== Danio rerio glutathione transferase (gstm) [Q6PFJ6] ==

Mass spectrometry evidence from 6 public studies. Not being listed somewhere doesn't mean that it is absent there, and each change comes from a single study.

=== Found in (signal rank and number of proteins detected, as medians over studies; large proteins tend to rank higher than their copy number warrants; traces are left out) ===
heart ventricle [rank 180 of 440 (1 study)]
tectum and habenula [rank 260 of 720 (1 study)]
endothelial cells [rank 440 of 2000 (1 study)]
medulla oblongata [rank 260 of 580 (1 study)]
embryo [rank 700 of 4100 (2 studies, 300 to 1100)]
larval trunk [rank 840 of 5700 (1 study)]
telencephalon [rank 450 of 700 (1 study)]

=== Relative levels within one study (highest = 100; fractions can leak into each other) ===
fractions of heart ventricle: whole 100